**Felis catus AP1B1 AP complex subunit beta**

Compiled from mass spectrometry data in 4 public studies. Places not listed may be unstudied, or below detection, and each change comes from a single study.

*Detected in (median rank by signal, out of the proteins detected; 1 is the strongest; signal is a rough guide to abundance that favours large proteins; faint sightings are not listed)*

* oocytes; #840 of 3200 (1 study)
* renal medulla; #840 of 2400 (1 study)
* connective tissue; #880 of 1800 (1 study)
* renal cortex; #1100 of 2600 (1 study)
* blood serum; #940 of 1600 (1 study)